Lon protease homolog 2, peroxisomal (Lonp2), Rattus norvegicus

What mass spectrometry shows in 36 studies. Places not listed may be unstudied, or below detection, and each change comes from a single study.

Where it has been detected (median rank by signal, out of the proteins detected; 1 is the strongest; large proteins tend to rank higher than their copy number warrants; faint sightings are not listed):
INS-1 cells	no. 1100 of 5000 (1 study)
INS-1 832/13 cells	no. 980 of 3200 (1 study)
liver	no. 1300 of 3300 (13 studies, middle half 1000 to 1300)
right ventricle	no. 1600 of 3200 (2 studies, 520 to 2700)
prostate	no. 1900 of 3900 (1 study)
kidney	no. 2200 of 5100 (5 studies, 1700 to 3700)
kidney tubules	no. 2600 of 5900 (1 study)
cortical neurons	no. 2300 of 4700 (1 study)
left ventricle	no. 2700 of 5400 (1 study)
heart	no. 3200 of 6700 (1 study)
right atrium	no. 3000 of 5700 (1 study)
left atrium	no. 3000 of 5600 (1 study)
cultured neuronal cells	no. 3200 of 6300 (1 study)
neurointermediate lobe of pituitary	no. 4000 of 7400 (2 studies, 3700 to 4200)
glomerulus	no. 3800 of 6200 (1 study)
spinal cord	no. 3700 of 5700 (2 studies, 2800 to 4500)
INS-1E cells	no. 4900 of 10000 (1 study)
primitive heart tube	no. 4800 of 7100 (1 study)
heart primordium	no. 5000 of 7200 (1 study)
hippocampus	no. 5600 of 8500 (2 studies)

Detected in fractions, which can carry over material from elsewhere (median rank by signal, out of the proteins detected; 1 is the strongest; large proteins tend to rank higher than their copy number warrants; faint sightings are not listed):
INS-1E cells, membranes	no. 2500 of 9300 (1 study)

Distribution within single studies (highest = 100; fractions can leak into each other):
liver 100, kidney 26, testis 10, lung 5
fractions of INS-1E cells: membranes 100, nucleus 58, whole 34, cytoplasm 5

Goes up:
angiotumoroid (tumor cells plus microvascular fragments) vs microvascular fragment spheroid — angiotumoroids of primary rat breast tumor cells co-cultured with adipose-derived microvascular fragments in low-attachment culture vs spheroids of rat adipose-derived microvascular fragments grown in low-attachment culture — 1.6× (n=4)
2 µM tebufenpyrad (24 h) vs DMSO solvent control — primary rat hepatocytes in culture — 1.5× (n=3)

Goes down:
7-day myotubes vs undifferentiated myoblasts — membrane-enriched fraction of rat L6 myoblast cell line differentiated into myotubes — 2.4× (n=3)
Torin1 vs untreated, wild type — rat RCS chondrosarcoma cells — 1.6× (n=4)
Torin1 vs untreated, Fam134a knockout — rat RCS chondrosarcoma cells — 1.6× (n=4)
Torin1 vs untreated, Tex264 knockout — rat RCS chondrosarcoma cells — 1.7× (n=4)

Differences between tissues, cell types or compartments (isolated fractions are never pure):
cytoplasm vs total lysate — Rattus norvegicus INS-1E cells — 9.4× lower (n=3)
membrane fraction vs total lysate — Rattus norvegicus INS-1E cells — 2.4× higher (n=3)
nucleus vs total lysate — Rattus norvegicus INS-1E cells — 1.6× higher (n=3)
kidney vs liver — Rattus norvegicus — 2.7× lower (n=3)
liver vs brain — Rattus norvegicus — 29× higher (n=8, technical repeats)
testis vs liver, both fresh frozen — Rattus norvegicus — 3.5× lower (n=4)
testis vs liver — Rattus norvegicus — quantified only in liver (n=3)